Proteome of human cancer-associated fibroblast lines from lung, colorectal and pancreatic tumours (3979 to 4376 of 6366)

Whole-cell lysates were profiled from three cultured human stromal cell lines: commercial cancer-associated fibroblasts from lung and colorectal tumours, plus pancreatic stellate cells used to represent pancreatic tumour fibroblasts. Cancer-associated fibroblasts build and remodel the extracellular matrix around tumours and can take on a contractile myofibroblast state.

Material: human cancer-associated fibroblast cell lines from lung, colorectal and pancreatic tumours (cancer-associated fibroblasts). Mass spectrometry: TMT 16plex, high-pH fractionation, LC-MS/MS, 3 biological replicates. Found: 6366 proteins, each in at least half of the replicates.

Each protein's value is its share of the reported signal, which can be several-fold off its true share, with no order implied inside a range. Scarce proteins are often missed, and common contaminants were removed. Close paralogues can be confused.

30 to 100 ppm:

| gene | protein |
| --- | --- |
| ACSF3 | Malonate--CoA ligase ACSF3, mitochondrial |
| ALAD | Delta-aminolevulinic acid dehydratase |
| ANKIB1 | Ankyrin repeat and IBR domain-containing protein 1 |
| ANKRD54 | Ankyrin repeat domain-containing protein 54 |
| APBB2 | Amyloid beta precursor protein binding family B member 2 |
| APOOL | MICOS complex subunit MIC27 |
| ARHGAP22 | Rho GTPase-activating protein 22 |
| ARHGEF17 | Rho guanine nucleotide exchange factor 17 |
| ARL6IP4 | ADP-ribosylation factor-like protein 6-interacting protein 4 |
| ASCC1 | Activating signal cointegrator 1 complex subunit 1 |
| ASDURF | ASNSD1 upstream open reading frame protein |
| ATG9A | Autophagy-related protein 9A |
| ATP1B1 | Sodium/potassium-transporting ATPase subunit beta-1 |
| BAG1 | BAG family molecular chaperone regulator 1 |
| BLOC1S3 | Biogenesis of lysosome-related organelles complex 1 subunit 3 |
| BOLA2 | BolA-like protein 2 |
| CACTIN | Splicing factor Cactin |
| CCDC51 | Mitochondrial potassium channel |
| CCNL2 | Cyclin-L2 |
| CDK12 | Cyclin-dependent kinase 12 |
| CGAS | Cyclic GMP-AMP synthase |
| CHMP6 | Charged multivesicular body protein 6 |
| CLU | Clusterin |
| CMSS1 | Protein CMSS1 |
| COG3 | Conserved oligomeric Golgi complex subunit 3 |
| COG8 | Conserved oligomeric Golgi complex subunit 8 |
| COL2A1 | Collagen alpha-1(II) chain |
| CPNE2 | Copine-2 |
| CREBBP | CREB-binding protein |
| CRLF3 | Cytokine receptor-like factor 3 |
| CRYL1 | Lambda-crystallin homolog |
| DCUN1D1 | DCN1-like protein 1 |
| DHRS1 | Dehydrogenase/reductase SDR family member 1 |
| DOCK6 | Dedicator of cytokinesis protein 6 |
| DPAGT1 | UDP-N-acetylglucosamine--dolichyl-phosphate N-acetylglucosaminephosphotransferase |
| DPP8 | Dipeptidyl peptidase 8 |
| DYNC2H1 | Cytoplasmic dynein 2 heavy chain 1 |
| EMC10 | ER membrane protein complex subunit 10 |
| ENPP1 | Ectonucleotide pyrophosphatase/phosphodiesterase family member 1 |
| ENSA | Alpha-endosulfine |
| ETV6 | Transcription factor ETV6 |
| EXOSC4 | Exosome complex component RRP41 |
| EYA3 | Protein phosphatase EYA3 |
| FAM162A | Protein FAM162A |
| FASTKD5 | FAST kinase domain-containing protein 5, mitochondrial |
| GABPA | GA-binding protein alpha chain |
| GNB1L | Guanine nucleotide-binding protein subunit beta-like protein 1 |
| GPAT4 | Glycerol-3-phosphate acyltransferase 4 |
| GSK3B | Glycogen synthase kinase-3 beta |
| GTF2H1 | General transcription factor IIH subunit 1 |
| GTPBP8 | GTP-binding protein 8 |
| H2BC20P | Putative histone H2B type 2-C |
| HAUS3 | HAUS augmin-like complex subunit 3 |
| HPS6 | BLOC-2 complex member HPS6 |
| IFIT3 | Interferon-induced protein with tetratricopeptide repeats 3 |
| IFITM2 | Interferon-induced transmembrane protein 2 |
| IRAK1 | Interleukin-1 receptor-associated kinase 1 |
| ITGA4 | Integrin alpha-4 |
| ITM2C | Integral membrane protein 2C |
| LBR | Delta(14)-sterol reductase LBR |
| LIPA | Lysosomal acid lipase/cholesteryl ester hydrolase |
| LLGL1 | Lethal(2) giant larvae protein homolog 1 |
| LSM14A | Protein LSM14 homolog A |
| LSM8 | U6 snRNA-associated Sm-like protein LSm8 |
| LXN | Latexin |
| MADD | MAP kinase-activating death domain protein |
| MGAT1 | Alpha-1,3-mannosyl-glycoprotein 2-beta-N-acetylglucosaminyltransferase |
| MIEF1 | Mitochondrial ribosome and complex I assembly factor AltMIEF1 |
| MLKL | Mixed lineage kinase domain-like protein |
| MLLT1 | Protein ENL |
| MOB3A | MOB kinase activator 3A |
| MRPL41 | Large ribosomal subunit protein mL41 |
| MRPS10 | Small ribosomal subunit protein uS10m |
| MRPS14 | Small ribosomal subunit protein uS14m |
| MRPS21 | Small ribosomal subunit protein bS21m |
| MTM1 | Myotubularin |
| NARS2 | Asparaginyl-tRNA synthetase |
| NAT1 | Arylamine N-acetyltransferase 1 |
| NDUFA8 | NADH dehydrogenase [ubiquinone] 1 alpha subcomplex subunit 8 |
| NDUFS4 | NADH dehydrogenase [ubiquinone] iron-sulfur protein 4, mitochondrial |
| NDUFS7 | NADH dehydrogenase [ubiquinone] iron-sulfur protein 7, mitochondrial |
| NFYC | Nuclear transcription factor Y subunit gamma |
| NIT1 | Deaminated glutathione amidase |
| NOC4L | Nucleolar complex protein 4 homolog |
| NRP2 | Neuropilin-2 |
| NUCKS1 | Nuclear ubiquitous casein and cyclin-dependent kinase substrate 1 |
| NUP35 | Nucleoporin NUP35 |
| PEX11B | Peroxisomal membrane protein 11B |
| PLCD3 | 1-phosphatidylinositol 4,5-bisphosphate phosphodiesterase delta-3 |
| PLXNA3 | Plexin-A3 |
| PPP1R8 | Nuclear inhibitor of protein phosphatase 1 |
| PPP2CB | Serine/threonine-protein phosphatase 2A catalytic subunit beta isoform |
| PRIM1 | DNA primase small subunit |
| PRIM2 | DNA primase large subunit |
| PRPF38B | Pre-mRNA-splicing factor 38B |
| PRPS2 | Ribose-phosphate pyrophosphokinase 2 |
| PTBP3 | Polypyrimidine tract-binding protein 3 |
| RAPGEF1 | Rap guanine nucleotide exchange factor 1 |
| RBM34 | RNA-binding protein 34 |
| RPS6KA6 | Ribosomal protein S6 kinase alpha-6 |
| SAMD4B | Protein Smaug homolog 2 |
| SCAF1 | Splicing factor, arginine/serine-rich 19 |
| SIRT1 | NAD-dependent protein deacetylase sirtuin-1 |
| SLC12A9 | Solute carrier family 12 member 9 |
| SLC4A2 | Anion exchange protein 2 |
| SMAP | Small acidic protein |
| SMNDC1 | Survival of motor neuron-related-splicing factor 30 |
| SNTB1 | Beta-1-syntrophin |
| SNUPN | Snurportin-1 |
| SPAG5 | Sperm-associated antigen 5 |
| SPG7 | Mitochondrial inner membrane m-AAA protease component paraplegin |
| SPRYD7 | SPRY domain-containing protein 7 |
| STAG1 | Cohesin subunit SA-1 |
| STX10 | Syntaxin-10 |
| STX4 | Syntaxin-4 |
| TACO1 | Translational activator of cytochrome c oxidase 1 |
| TAPBP | Tapasin |
| TIMM23 | Mitochondrial import inner membrane translocase subunit Tim23 |
| TK2 | Thymidine kinase 2, mitochondrial |
| TMEM106B | Transmembrane protein 106B |
| TMEM201 | Transmembrane protein 201 |
| TOE1 | Target of EGR1 protein 1 |
| TOR2A | Torsin-2A |
| TOR3A | Torsin-3A |
| TRAPPC2L | Trafficking protein particle complex subunit 2-like protein |
| TRIR | Telomerase RNA component interacting RNase |
| TST | Thiosulfate sulfurtransferase |
| TTC19 | Tetratricopeptide repeat protein 19, mitochondrial |
| TYMP | Thymidine phosphorylase |
| TYMS | Thymidylate synthase |
| UBE2A | Ubiquitin-conjugating enzyme E2 A |
| UBR1 | E3 ubiquitin-protein ligase UBR1 |
| UBR3 | E3 ubiquitin-protein ligase UBR3 |
| USP16 | Ubiquitin carboxyl-terminal hydrolase 16 |
| VPS26C | Vacuolar protein sorting-associated protein 26C |
| VPS37B | Vacuolar protein sorting-associated protein 37B |
| WASHC3 | WASH complex subunit 3 |
| WDR75 | WD repeat-containing protein 75 |
| ZC3HC1 | Zinc finger C3HC-type protein 1 |
| ZFAND1 | AN1-type zinc finger protein 1 |
| ZMAT2 | Zinc finger matrin-type protein 2 |

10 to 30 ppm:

| symbol | protein name |
| --- | --- |
| AAMP | Angio-associated migratory cell protein |
| ABCB10 | ATP-binding cassette sub-family B member 10, mitochondrial |
| ABHD11 | sn-1-specific diacylglycerol lipase ABHD11 |
| ABI2 | Abl interactor 2 |
| ACBD6 | Acyl-CoA-binding domain-containing protein 6 |
| ACTN3 | Alpha-actinin-3 |
| ACYP1 | Acylphosphatase-1 |
| ADD3 | Gamma-adducin |
| ADGRF1 | Adhesion G-protein coupled receptor F1 |
| AHCYL1 | S-adenosylhomocysteine hydrolase-like protein 1 |
| AIFM2 | Ferroptosis suppressor protein 1 |
| AKT1 | RAC-alpha serine/threonine-protein kinase |
| ALG13 | UDP-N-acetylglucosamine transferase subunit ALG13 |
| AP3M2 | AP-3 complex subunit mu-2 |
| ARHGAP12 | Rho GTPase-activating protein 12 |
| ARHGAP21 | Rho GTPase-activating protein 21 |
| ARID2 | AT-rich interactive domain-containing protein 2 |
| ARL6IP1 | ADP-ribosylation factor-like protein 6-interacting protein 1 |
| ASAP2 | Arf-GAP with SH3 domain, ANK repeat and PH domain-containing protein 2 |
| ATF7IP | Activating transcription factor 7-interacting protein 1 |
| ATP5MK | ATP synthase F(0) complex subunit k, mitochondrial |
| ATP6V1F | V-type proton ATPase subunit F |
| ATP7A | Copper-transporting ATPase 1 |
| ATR | Serine/threonine-protein kinase ATR |
| B3GAT3 | Galactosylgalactosylxylosylprotein 3-beta-glucuronosyltransferase 3 |
| BCAM | Basal cell adhesion molecule |
| BCL9L | B-cell CLL/lymphoma 9-like protein |
| C19orf53 | Leydig cell tumor 10 kDa protein homolog |
| C1orf50 | Uncharacterized protein C1orf50 |
| C8orf33 | UPF0488 protein C8orf33 |
| CCDC167 | Coiled-coil domain-containing protein 167 |
| CDC42EP2 | Cdc42 effector protein 2 |
| CDC42EP4 | Cdc42 effector protein 4 |
| CDK7 | Cyclin-dependent kinase 7 |
| CDKN2A | Cyclin-dependent kinase inhibitor 2A |
| CDYL | Chromodomain Y-like protein |
| CEP350 | Centrosome-associated protein 350 |
| CERS2 | Ceramide synthase 2 |
| CFAP20 | Cilia- and flagella-associated protein 20 |
| CHAF1A | Chromatin assembly factor 1 subunit A |
| CHD8 | Chromodomain-helicase-DNA-binding protein 8 |
| CHMP2B | Charged multivesicular body protein 2b |
| CHPF2 | Chondroitin sulfate glucuronyltransferase |
| CNNM3 | Metal transporter CNNM3 |
| CNOT7 | CCR4-NOT transcription complex subunit 7 |
| CNRIP1 | CB1 cannabinoid receptor-interacting protein 1 |
| COMMD10 | COMM domain-containing protein 10 |
| COMMD3 | COMM domain-containing protein 3 |
| COMMD4 | COMM domain-containing protein 4 |
| COPS7B | COP9 signalosome complex subunit 7b |
| COQ9 | Ubiquinone biosynthesis protein COQ9, mitochondrial |
| CRABP2 | Cellular retinoic acid-binding protein 2 |
| CROT | Peroxisomal carnitine O-octanoyltransferase |
| CTU2 | Cytoplasmic tRNA 2-thiolation protein 2 |
| CUL7 | Cullin-7 |
| CUX1 | Homeobox protein cut-like 1 |
| D2HGDH | D-2-hydroxyglutarate dehydrogenase, mitochondrial |
| DAGLB | Diacylglycerol lipase-beta |
| DDA1 | DET1- and DDB1-associated protein 1 |
| DDX49 | Probable ATP-dependent RNA helicase DDX49 |
| DDX51 | ATP-dependent RNA helicase DDX51 |
| DESI1 | Desumoylating isopeptidase 1 |
| DHCR7 | 7-dehydrocholesterol reductase |
| DNTTIP1 | Deoxynucleotidyltransferase terminal-interacting protein 1 |
| DTX3L | E3 ubiquitin-protein ligase DTX3L |
| DUSP12 | Dual specificity protein phosphatase 12 |
| DVL2 | Segment polarity protein dishevelled homolog DVL-2 |
| ELP5 | Elongator complex protein 5 |
| EMSY | BRCA2-interacting transcriptional repressor EMSY |
| ENOSF1 | Mitochondrial enolase superfamily member 1 |
| FAR1 | Fatty acyl-CoA reductase 1 |
| FBXO30 | F-box only protein 30 |
| FCHO2 | F-BAR domain only protein 2 |
| FGGY | FGGY carbohydrate kinase domain-containing protein |
| FMNL3 | Formin-like protein 3 |
| FNBP1 | Formin-binding protein 1 |
| FOXRED1 | FAD-dependent oxidoreductase domain-containing protein 1 |
| GALT | Galactose-1-phosphate uridylyltransferase |
| GDAP1 | Ganglioside-induced differentiation-associated protein 1 |
| GFUS | GDP-L-fucose synthase |
| GMEB2 | Glucocorticoid modulatory element-binding protein 2 |
| GNAI1 | Guanine nucleotide-binding protein G(i) subunit alpha-1 |
| GOLPH3L | Golgi phosphoprotein 3-like |
| GOSR1 | Golgi SNAP receptor complex member 1 |
| GPATCH4 | G patch domain-containing protein 4 |
| GTF3C2 | General transcription factor 3C polypeptide 2 |
| GTF3C5 | General transcription factor 3C polypeptide 5 |
| HAUS1 | HAUS augmin-like complex subunit 1 |
| HEMK2 | Methyltransferase HEMK2 |
| HMG20A | High mobility group protein 20A |
| HRAS | GTPase HRas |
| HSBP1 | Heat shock factor-binding protein 1 |
| HSCB | Iron-sulfur cluster co-chaperone protein HscB |
| HSF1 | Heat shock factor protein 1 |
| ICMT | Protein-S-isoprenylcysteine O-methyltransferase |
| IFT81 | Intraflagellar transport protein 81 homolog |
| IMP4 | U3 small nucleolar ribonucleoprotein protein IMP4 |
| INTS9 | Integrator complex subunit 9 |
| IRF2BP2 | Interferon regulatory factor 2-binding protein 2 |
| ITM2B | Integral membrane protein 2B |
| KATNB1 | Katanin p80 WD40 repeat-containing subunit B1 |
| KCTD9 | BTB/POZ domain-containing protein KCTD9 |
| KIF21A | Kinesin-like protein KIF21A |
| KIN | DNA/RNA-binding protein KIN17 |
| KNOP1 | Lysine-rich nucleolar protein 1 |
| LAMA5 | Laminin subunit alpha-5 |
| LANCL1 | Glutathione S-transferase LANCL1 |
| LAPTM4A | Lysosomal-associated transmembrane protein 4A |
| LENG8 | Leukocyte receptor cluster member 8 |
| LMBRD2 | G-protein coupled receptor-associated protein LMBRD2 |
| LONP2 | Lon protease homolog 2, peroxisomal |
| LRCH4 | Leucine-rich repeat and calponin homology domain-containing protein 4 |
| LRRC8A | Volume-regulated anion channel subunit LRRC8A |
| LRWD1 | Leucine-rich repeat and WD repeat-containing protein 1 |
| LSM12 | Protein LSM12 |
| LSM3 | U6 snRNA-associated Sm-like protein LSm3 |
| MAPK13 | Mitogen-activated protein kinase 13 |
| MASTL | Serine/threonine-protein kinase greatwall |
| MBLAC2 | Acyl-coenzyme A thioesterase MBLAC2 |
| MCU | Calcium uniporter protein, mitochondrial |
| MED27 | Mediator of RNA polymerase II transcription subunit 27 |
| MGMT | Methylated-DNA--protein-cysteine methyltransferase |
| MID1 | E3 ubiquitin-protein ligase Midline-1 |
| MIF4GD | MIF4G domain-containing protein |
| MLYCD | Malonyl-CoA decarboxylase, mitochondrial |
| MMAB | Corrinoid adenosyltransferase MMAB |
| MOB2 | MOB kinase activator 2 |
| MRM3 | rRNA methyltransferase 3, mitochondrial |
| MRPL3 | Large ribosomal subunit protein uL3m |
| MRPL30 | Large ribosomal subunit protein uL30m |
| MRPL51 | Large ribosomal subunit protein mL51 |
| MRPS33 | Small ribosomal subunit protein mS33 |
| MTIF3 | Translation initiation factor IF-3, mitochondrial |
| MVK | Mevalonate kinase |
| N4BP1 | NEDD4-binding protein 1 |
| NAA30 | N-alpha-acetyltransferase 30 |
| NACC1 | Nucleus accumbens-associated protein 1 |
| NCAPD3 | Condensin-2 complex subunit D3 |
| NCK2 | Cytoplasmic protein NCK2 |
| NDUFAF5 | Arginine-hydroxylase NDUFAF5, mitochondrial |
| NECAP1 | Adaptin ear-binding coat-associated protein 1 |
| NHSL3 | NHS-like protein 3 |
| NLRX1 | NLR family member X1 |
| NME6 | Nucleoside diphosphate kinase 6 |
| NOA1 | Nitric oxide-associated protein 1 |
| NPM3 | Nucleoplasmin-3 |
| NR2F6 | Nuclear receptor subfamily 2 group F member 6 |
| NSD3 | Histone-lysine N-methyltransferase NSD3 |
| NSRP1 | Nuclear speckle splicing regulatory protein 1 |
| NUDCD2 | NudC domain-containing protein 2 |
| NUDT2 | Bis(5'-nucleosyl)-tetraphosphatase [asymmetrical] |
| NUF2 | Kinetochore protein Nuf2 |
| NUP43 | Nucleoporin Nup43 |
| PABPN1 | Polyadenylate-binding protein 2 |
| PAK4 | Serine/threonine-protein kinase PAK 4 |
| PARP2 | Poly [ADP-ribose] polymerase 2 |
| PAXX | Protein PAXX |
| PDPR | Pyruvate dehydrogenase phosphatase regulatory subunit, mitochondrial |
| PDRG1 | p53 and DNA damage-regulated protein 1 |
| PEX3 | Peroxisomal biogenesis factor 3 |
| PHACTR4 | Phosphatase and actin regulator 4 |
| PHF6 | PHD finger protein 6 |
| PNMA1 | Paraneoplastic antigen Ma1 |
| POLD2 | DNA polymerase delta subunit 2 |
| POLR2I | DNA-directed RNA polymerase II subunit RPB9 |
| POLR3C | DNA-directed RNA polymerase III subunit RPC3 |
| PPAN | Suppressor of SWI4 1 homolog |
| PPIL2 | RING-type E3 ubiquitin-protein ligase PPIL2 |
| PPOX | Protoporphyrinogen oxidase |
| PPP2R5C | Serine/threonine-protein phosphatase 2A 56 kDa regulatory subunit gamma isoform |
| PPP4C | Serine/threonine-protein phosphatase 4 catalytic subunit |
| PRKG1 | cGMP-dependent protein kinase 1 |
| PRKRIP1 | PRKR-interacting protein 1 |
| PRMT7 | Protein arginine N-methyltransferase 7 |
| PRPF39 | Pre-mRNA-processing factor 39 |
| PTPMT1 | Phosphatidylglycerophosphatase and protein-tyrosine phosphatase 1 |
| PTRH1 | Peptidyl-tRNA hydrolase |
| QSER1 | Glutamine and serine-rich protein 1 |
| QTRT2 | Queuine tRNA-ribosyltransferase accessory subunit 2 |
| RAB2B | Ras-related protein Rab-2B |
| RAF1 | RAF proto-oncogene serine/threonine-protein kinase |
| RAP2B | Ras-related protein Rap-2b |
| RBM6 | RNA-binding protein 6 |
| RCOR1 | REST corepressor 1 |
| RNF114 | E3 ubiquitin-protein ligase RNF114 |
| RNF181 | E3 ubiquitin-protein ligase RNF181 |
| RPS27L | Ribosomal protein eS27-like |
| RPS6KA4 | Ribosomal protein S6 kinase alpha-4 |
| RPS6KB1 | Ribosomal protein S6 kinase beta-1 |
| RRAGC | Ras-related GTP-binding protein C |
| RREB1 | Ras-responsive element-binding protein 1 |
| RRP36 | Ribosomal RNA processing protein 36 homolog |
| RRP8 | Ribosomal RNA-processing protein 8 |
| RRP9 | U3 small nucleolar RNA-interacting protein 2 |
| RSBN1L | Lysine-specific demethylase RSBN1L |
| RSRC2 | Arginine/serine-rich coiled-coil protein 2 |
| RUSF1 | RUS family member 1 |
| RWDD1 | RWD domain-containing protein 1 |
| SCAF8 | SR-related and CTD-associated factor 8 |
| SCRN3 | Secernin-3 |
| SDSL | Serine dehydratase-like |
| SETD1A | Histone-lysine N-methyltransferase SETD1A |
| SH3BP5L | SH3 domain-binding protein 5-like |
| SHMT1 | Serine hydroxymethyltransferase, cytosolic |
| SHROOM3 | Protein Shroom3 |
| SIRT6 | NAD-dependent protein deacylase sirtuin-6 |
| SLC25A20 | Mitochondrial carnitine/acylcarnitine carrier protein |
| SLC7A11 | Cystine/glutamate transporter |
| SLC9A6 | Sodium/hydrogen exchanger 6 |
| SLX9 | Ribosome biogenesis protein SLX9 homolog |
| SMARCAD1 | SWI/SNF-related matrix-associated actin-dependent regulator of chromatin subfamily A containing DEAD/H box 1 |
| SMYD2 | N-lysine methyltransferase SMYD2 |
| SOS1 | Son of sevenless homolog 1 |
| SPECC1 | Cytospin-B |
| SRSF6 | Serine/arginine-rich splicing factor 6 |
| SRSF7 | Serine/arginine-rich splicing factor 7 |
| STAMBP | STAM-binding protein |
| STK38L | Serine/threonine-protein kinase 38-like |
| SUMF1 | Formylglycine-generating enzyme |
| SUSD2 | Sushi domain-containing protein 2 |
| SYNRG | Synergin gamma |
| SYTL2 | Synaptotagmin-like protein 2 |
| TATDN3 | Deoxyribonuclease TATDN3 |
| TBC1D22A | TBC1 domain family member 22A |
| TDP2 | Tyrosyl-DNA phosphodiesterase 2 |
| TENT4B | Terminal nucleotidyltransferase 4B |
| TGFBR2 | TGF-beta receptor type-2 |
| TIMP2 | Metalloproteinase inhibitor 2 |
| TMCO1 | Calcium load-activated calcium channel |
| TMEM65 | Transmembrane protein 65 |
| TMPPE | Transmembrane protein with metallophosphoesterase domain |
| TOMM20 | Mitochondrial import receptor subunit TOM20 homolog |
| TRA2B | Transformer-2 protein homolog beta |
| TRAF5 | TNF receptor-associated factor 5 |
| TRIM27 | Zinc finger protein RFP |
| TRIT1 | tRNA dimethylallyltransferase |
| TSEN34 | tRNA-splicing endonuclease subunit Sen34 |
| TSSC4 | U5 small nuclear ribonucleoprotein TSSC4 |
| TUBGCP4 | Gamma-tubulin complex component 4 |
| TUT1 | Speckle targeted PIP5K1A-regulated poly(A) polymerase |
| TXNIP | Thioredoxin-interacting protein |
| TXNL4B | Thioredoxin-like protein 4B |
| UBA7 | Ubiquitin-like modifier-activating enzyme 7 |
| UBR7 | Putative E3 ubiquitin-protein ligase UBR7 |
| UNC13B | Protein unc-13 homolog B |
| UPP1 | Uridine phosphorylase 1 |
| UQCC1 | Ubiquinol-cytochrome c reductase complex assembly factor 1 |
| USP6NL | USP6 N-terminal-like protein |
| UXS1 | UDP-glucuronic acid decarboxylase 1 |
| VPS41 | Vacuolar protein sorting-associated protein 41 homolog |
| WWOX | WW domain-containing oxidoreductase |
| WWP2 | NEDD4-like E3 ubiquitin-protein ligase WWP2 |
| YPEL5 | Protein yippee-like 5 |
| YRDC | Threonylcarbamoyl-AMP synthase |
| ZNF148 | Zinc finger protein 148 |
| ZNF706 | Zinc finger protein 706 |
| ZNHIT6 | Box C/D snoRNA protein 1 |